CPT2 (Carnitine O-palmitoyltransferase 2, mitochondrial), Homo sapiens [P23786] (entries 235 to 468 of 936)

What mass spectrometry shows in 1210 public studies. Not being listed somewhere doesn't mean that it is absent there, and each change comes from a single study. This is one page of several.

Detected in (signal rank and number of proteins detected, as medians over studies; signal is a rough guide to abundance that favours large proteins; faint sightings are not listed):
- 3D bone model: #1000 of 3300 (1 study)
- HEL92.1.7 cells: #1400 of 5800 (1 study)
- osteoblasts: #1500 of 7100 (1 study)
- Calu-3 cells: #1500 of 7400 (2 studies, 1100 to 1900)
- colorectal tumor: #1100 of 4000 (5 studies, 760 to 2000)
- 451Lu cells: #1100 of 4000 (1 study)
- OCI-AML2 cells: #1300 of 5200 (2 studies, 1100 to 1500)
- kidney organoids: #1200 of 4200 (1 study)
- Calu-3 cells (Homo sapiens with Severe acute respiratory syndrome coronavirus 2): #1600 of 7400 (4 studies, 910 to 2000)
- peripheral blood mononuclear cells: #1400 of 6100 (4 studies, 1100 to 2200)
- bone marrow: #1100 of 3800 (2 studies)
- mesenchymal stem cells: #1400 of 6300 (3 studies, 1300 to 3700)
- Flp-In T-REx 293 cells: #1700 of 8300 (1 study)
- lung endothelial cells: #1700 of 8500 (1 study)
- BxPC-3 cells: #1100 of 3400 (2 studies)
- U937 cells: #1300 of 5400 (6 studies, 610 to 2000)
- naive pluripotent stem cells: #1200 of 4300 (1 study)
- ReN-derived astrocytes: #890 of 2300 (1 study)
- SKM-1 cells: #1400 of 6000 (1 study)
- LP-1 cells: #1700 of 8100 (1 study)
- OE19 cells: #1000 of 3200 (1 study)
- giant cell tumor of bone cells: #1600 of 7000 (1 study)
- pericytes (Homo sapiens with Human immunodeficiency virus 1 with Severe acute respiratory syndrome coronavirus 2): #1500 of 6500 (1 study)
- cardiac endothelial cells: #1700 of 8400 (1 study)
- A549-hACE2 cells: #1500 of 6700 (1 study)
- Ewing sarcoma xenograft tumors (Homo sapiens with Mus musculus): #1400 of 5600 (1 study)
- pancreatic β-like cell spheroids: #910 of 2400 (1 study)
- MCF10A cells: #1400 of 5600 (9 studies, middle half 1300 to 1700)
- pericytes (Homo sapiens with Severe acute respiratory syndrome coronavirus 2): #1500 of 6500 (1 study)
- thoracic aorta: #1500 of 6800 (1 study)
- iPSC-derived neural stem cells: #730 of 1500 (1 study)
- bladder cancer cell lines: #1300 of 4900 (1 study)
- breast tumor: #1200 of 4400 (6 studies, 750 to 2100)
- A549-hACE2 cells (Homo sapiens with Severe acute respiratory syndrome coronavirus 2): #1500 of 6700 (1 study)
- liver metastasis: #1600 of 7000 (1 study)
- pancreatic islets: #1300 of 4700 (3 studies, 570 to 2100)
- terminal ileum: #740 of 1500 (1 study)
- iPSC-derived neural stem cells (Homo sapiens with Dengue virus): #740 of 1500 (1 study)
- HAP1 cells: #1600 of 7000 (12 studies, middle half 1200 to 1800)
- KM12L4a cells: #1400 of 5600 (1 study)
- OKF6/TERT1 cells: #1200 of 4100 (1 study)
- astrocytes (Homo sapiens with Human immunodeficiency virus 1 with Severe acute respiratory syndrome coronavirus 2): #1400 of 5600 (1 study)
- T-ALL cells: #1700 of 7500 (1 study)
- CaOV3 cells: #1400 of 5000 (1 study)
- foreskin fibroblasts: #1600 of 7200 (1 study)
- monocyte-derived dendritic cells: #890 of 2100 (1 study)
- tubulointerstitium: #700 of 1300 (1 study)
- RPMI-8226 cells: #1500 of 6200 (2 studies, 1200 to 1900)
- prostate tumor xenograft: #760 of 1500 (1 study)
- astrocytes (Homo sapiens with Severe acute respiratory syndrome coronavirus 2): #1500 of 5600 (1 study)
- HT-29 cells: #1700 of 7100 (6 studies, 490 to 2900)
- perirhinal cortex: #1400 of 4900 (1 study)
- BT12 cells: #960 of 2400 (1 study)
- lung: #1300 of 4000 (8 studies, middle half 880 to 1600)
- Huh7 cells: #1700 of 7300 (10 studies, middle half 670 to 2400)
- pancreatic cancer cells: #1600 of 6300 (3 studies, 250 to 2600)
- exocrine pancreas: #1500 of 5800 (2 studies, 880 to 2200)
- hepatocyte-like cells: #1100 of 3300 (1 study)
- bone marrow leukemic blasts: #940 of 2200 (1 study)
- skin tumor: #1600 of 6500 (1 study)
- tumor: #1600 of 6200 (1 study)
- white matter: #1500 of 5200 (2 studies, 1100 to 1800)
- kidney endothelial cells: #1900 of 8500 (1 study)
- blastocyst: #1600 of 5800 (1 study)
- NCH82 cells: #1000 of 2600 (1 study)
- colorectal cancer organoids: #1600 of 6200 (3 studies, 530 to 1900)
- NB4 cells: #1400 of 4900 (2 studies, 870 to 2000)
- PNT1A cells: #1500 of 5300 (1 study)
- MUTZ-3 cells: #1300 of 4200 (1 study)
- small intestine epithelium: #610 of 890 (1 study)
- T2 cells: #1400 of 4700 (1 study)
- osteosarcoma cells: #1700 of 7100 (1 study)
- iPS cells: #1300 of 3800 (4 studies, 900 to 3000)
- iPSC-derived myoblasts: #1600 of 5700 (1 study)
- H292 cells: #850 of 1700 (1 study)
- skin fibroblasts: #1400 of 4400 (5 studies, 500 to 4800)
- HFFF2 cells: #1700 of 6700 (1 study)
- sonicate fluid: #1100 of 2700 (1 study)
- SW1710 cells: #1000 of 2500 (1 study)
- brain endothelial cells: #1900 of 8500 (1 study)
- Hs 578T cells: #1600 of 5600 (2 studies, 1500 to 1600)
- platelets: #1200 of 3500 (5 studies, 860 to 2200)
- bronchoalveolar lavage fluid: #1400 of 4600 (1 study)
- MV4-11 cells: #1700 of 6300 (6 studies, 1000 to 2300)
- MM.1S cells: #1600 of 5600 (8 studies, middle half 1200 to 2000)
- choroid plexus organoids: #1700 of 6300 (1 study)
- HCCLM3 cells: #1600 of 5800 (1 study)
- monocytes (Homo sapiens with Zika virus): #1100 of 2800 (1 study)
- jejunal enteroids: #1700 of 6700 (1 study)
- cancer-associated fibroblasts: #1700 of 6700 (2 studies, 1200 to 2300)
- urothelial cells: #1800 of 7500 (1 study)
- RS4;11 cells: #1600 of 5800 (1 study)
- HCC827 cells: #1400 of 4500 (2 studies, 470 to 2400)
- AsPC-1 cells: #1400 of 4000 (3 studies, 1300 to 2100)
- SK-N-BE(2) cells (Homo sapiens with Human alphaherpesvirus 3): #1600 of 5600 (1 study)
- MEG-01 cells: #1800 of 7300 (2 studies, 1200 to 2500)
- low-grade serous ovarian carcinoma cell lines: #1600 of 5500 (1 study)
- WM239A cells: #1800 of 7200 (1 study)
- aortic endothelial cells: #1700 of 6100 (2 studies, 1600 to 1800)
- Mono-Mac-6 cells: #1700 of 6000 (1 study)
- BT-20 cells: #1700 of 6000 (2 studies, 1100 to 2300)
- iPSC-derived dopaminergic neurons: #2000 of 8800 (1 study)
- nasal mucosa: #1400 of 4000 (1 study)
- HLE-B3 cells: #1500 of 4600 (1 study)
- QH cells: #1300 of 3500 (1 study)
- Caco-2 cells (Homo sapiens with Severe acute respiratory syndrome coronavirus 2): #1600 of 5100 (4 studies, 970 to 2100)
- HaCaT cells: #1500 of 4900 (6 studies, 1000 to 2600)
- SW620 cells: #1800 of 6500 (5 studies, 1600 to 2100)
- HL-60 cells: #1600 of 5500 (4 studies, 1000 to 3000)
- urothelial cells (Homo sapiens with BK polyomavirus): #1900 of 7500 (1 study)
- SNU-423 cells: #1800 of 6600 (1 study)
- HPAC cells: #1700 of 6100 (1 study)
- PeTa cells: #1300 of 3700 (1 study)
- blood platelets: #1300 of 3200 (3 studies, 620 to 1500)
- Capan-2 cells: #1600 of 4900 (1 study)
- pancreatic tumor: #1600 of 5100 (4 studies, 850 to 2000)
- HEK293T cells: #1700 of 5500 (41 studies, middle half 1200 to 2400)
- thyroid gland: #1400 of 4100 (2 studies, 1200 to 1600)
- proximal colon: #880 of 1600 (1 study)
- CHME3 cells: #1400 of 3800 (1 study)
- A549 cells (Homo sapiens with Severe acute respiratory syndrome coronavirus 2): #1700 of 5500 (2 studies, 1100 to 2300)
- A431 cells: #2000 of 7900 (3 studies, 1100 to 3100)
- pancreatic cancer cell lines: #1300 of 3500 (1 study)
- KYSE-270 cells: #2100 of 8300 (1 study)
- blood neutrophils: #1400 of 3800 (9 studies, middle half 1300 to 1700)
- induced neurons: #1700 of 5900 (5 studies, 1200 to 1900)
- 1321N1 cells: #2400 of 11000 (1 study)
- T47D cells: #1500 of 4300 (8 studies, middle half 1200 to 1700)
- SiHa cells (Homo sapiens with Human papillomavirus type 16): #1400 of 3900 (1 study)
- DKFZ-BT40 cells: #1700 of 5600 (1 study)
- double-positive cells: #1700 of 5800 (1 study)
- OECM-1 cells: #1900 of 6700 (1 study)
- neurons: #1700 of 5800 (1 study)
- KMS-34 cells: #1600 of 4700 (1 study)
- A2780 cells: #1800 of 6100 (4 studies, 1300 to 2600)
- synovial fibroblasts: #1800 of 6000 (1 study)
- EBC-1 cells: #2000 of 7100 (1 study)
- LS174T cells: #1600 of 4700 (2 studies, 1400 to 1800)
- OCI-AML5 cells: #1800 of 5900 (1 study)
- ABC-1 cells: #1400 of 3300 (1 study)
- cerebral cortex: #1700 of 5500 (4 studies, 1500 to 3200)
- CD4+ CAR-T cells: #1700 of 5100 (1 study)
- cardiac microtissue: #1300 of 3300 (1 study)
- high-grade glioma: #1600 of 4600 (1 study)
- PL-21 cells: #1800 of 5700 (1 study)
- HEK293T cells (Homo sapiens with Severe acute respiratory syndrome coronavirus 2): #1700 of 5200 (1 study)
- SD-1 cells: #1800 of 5700 (1 study)
- fibroblasts (Homo sapiens with Human betaherpesvirus 5): #2000 of 6900 (1 study)
- skin organoid epidermis: #2000 of 7100 (1 study)
- trophectoderm stem cells: #1300 of 3000 (1 study)
- fibroblasts (Homo sapiens with human cytomegalovirus): #1900 of 6600 (1 study)
- telencephalic organoids: #1800 of 5900 (1 study)
- limbal epithelial stem cells: #1500 of 4100 (1 study)
- UMRC-2 cells: #1200 of 2400 (1 study)
- A375 cells: #1900 of 6000 (13 studies, middle half 1700 to 2300)
- MIA PaCa-2 cells: #1800 of 5600 (10 studies, middle half 1400 to 2100)
- iPSC-derived neurons: #2000 of 6800 (6 studies, 1900 to 2200)
- Panc 10.05 cells: #1800 of 5500 (1 study)
- low-density neutrophils: #1400 of 3200 (1 study)
- anterior lens capsule: #1800 of 5500 (1 study)
- premotor cortex: #1500 of 3700 (1 study)
- glioblastoma stem cells: #1300 of 2900 (2 studies, 760 to 1900)
- subcutaneous adipose tissue: #1700 of 4800 (2 studies, 1000 to 2300)
- induced pluripotent stem cells: #2100 of 7700 (15 studies, middle half 1600 to 2600)
- H460 cells: #2000 of 6500 (1 study)
- BT-474 cells: #1800 of 5800 (4 studies, 450 to 2300)
- K562 cells: #1900 of 6200 (20 studies, middle half 1600 to 2700)
- SH-SY5Y cells: #2100 of 7500 (12 studies, middle half 1600 to 2300)
- mesangial cells: #2000 of 6800 (1 study)
- MCF-7 cells: #1700 of 5000 (27 studies, middle half 1400 to 2100)
- air-liquid interface bronchial epithelial cultures (Homo sapiens with Rhinovirus C): #1100 of 1900 (1 study)
- hepatic progenitor cells: #1400 of 3400 (1 study)
- colorectal adenoma: #1800 of 5200 (2 studies, 1700 to 1800)
- distal colon: #970 of 1600 (1 study)
- Ewing sarcoma cells: #2100 of 7300 (1 study)
- MM6 cells: #1900 of 5900 (1 study)
- Ramos cells: #1600 of 4500 (5 studies, 1400 to 2100)
- urinary bladder: #1700 of 4600 (1 study)
- Merkel cell carcinoma xenograft tumor (Homo sapiens with Mus musculus): #2500 of 11000 (1 study)
- H441 cells: #2100 of 7600 (3 studies, 1100 to 2300)
- SUIT-2.028 cells: #1000 of 1700 (1 study)
- hESC-derived organoids: #2100 of 7200 (1 study)
- SK-N-SH cells (Homo sapiens with Severe acute respiratory syndrome coronavirus 2): #1700 of 4600 (1 study)
- Caco-2 cells: #1700 of 4900 (6 studies, 1200 to 2500)
- SIG-M5 cells: #1900 of 5800 (1 study)
- intermediate monocytes: #1600 of 4100 (1 study)
- SUM159PT cells: #1900 of 5600 (5 studies, 960 to 3400)
- neural progenitor cells: #2100 of 7300 (3 studies, 1900 to 3200)
- RKO cells: #1900 of 5900 (7 studies, 1400 to 2300)
- MOLM-13 cells: #2200 of 7600 (2 studies, 1300 to 3000)
- oocytes: #1100 of 1900 (1 study)
- 1BR3-hTERT cells: #2200 of 7400 (1 study)
- A-498 cells: #2200 of 7400 (1 study)
- bronchial epithelial cells: #1700 of 4600 (2 studies, 1300 to 2100)
- lentoid bodies: #2300 of 8700 (1 study)
- DLD-1 cells: #1700 of 4600 (7 studies, 1000 to 3200)
- neutrophils: #1400 of 3100 (4 studies, 430 to 1700)
- Huh1 cells: #1900 of 5900 (2 studies, 1100 to 2800)
- HT-1080 cells: #2300 of 8200 (3 studies, 1700 to 3300)
- DAOY cells: #1900 of 5900 (2 studies, 1100 to 2800)
- BT40 cells: #1700 of 4600 (1 study)
- skeletal muscle myotubes: #1500 of 3400 (2 studies, 970 to 2000)
- skin mast cells: #1400 of 2900 (1 study)
- HFFF-TERT fibroblasts (Homo sapiens with Human betaherpesvirus 5): #2100 of 7000 (2 studies, 1800 to 2500)
- A549 cells (Homo sapiens with Simian adenovirus Y25 with Severe acute respiratory syndrome coronavirus 2): #2000 of 6400 (1 study)
- SK-BR-3 cells: #1900 of 5700 (2 studies, 860 to 3000)
- DU145 cells: #2000 of 6200 (2 studies, 720 to 3300)
- GAMG cells: #2100 of 7000 (2 studies, 1400 to 2900)
- pelvis: #1900 of 5400 (1 study)
- brain: #1800 of 4700 (5 studies, 1300 to 2700)
- lung alveoli: #1100 of 1700 (1 study)
- HSC-6 cells: #1500 of 3200 (1 study)
- ARPE-19 cells: #2100 of 6600 (2 studies, 1600 to 2600)
- dermal microvascular endothelial cells: #2100 of 6500 (1 study)
- UT-7 cells: #2000 of 5900 (1 study)
- luminal progenitor cells: #2000 of 5800 (1 study)
- KG-1 cells: #2000 of 6000 (1 study)
- pancreatic stroma: #1200 of 2000 (1 study)
- intrahepatic cholangiocarcinoma cell lines: #1300 of 2700 (1 study)
- umbilical vein endothelial cells: #2000 of 6200 (2 studies, 940 to 3200)
- lymphoma cell lines: #2500 of 9100 (1 study)
- head and neck squamous cell carcinoma tumor: #2500 of 9200 (1 study)
- MDA-MB-231 cells: #1900 of 5300 (22 studies, middle half 1800 to 2500)
- SW480 cells: #2200 of 6900 (7 studies, 1500 to 3500)
- NUGC cells: #1200 of 2200 (1 study)
- H9 embryonic stem cells: #1800 of 4600 (1 study)
- substantia nigra: #1900 of 5200 (1 study)
- VL-17A cells: #2100 of 6100 (1 study)
- cholangiocytes: #2300 of 7500 (1 study)
- fibroblasts (Homo sapiens with Murine respirovirus): #2300 of 7300 (1 study)
- glioblastoma tumor: #1500 of 3100 (1 study)
- pluripotent stem cells: #2000 of 5600 (1 study)
- adipose tissue mast cells: #1500 of 3000 (1 study)
- MAST109 cells: #2500 of 8700 (1 study)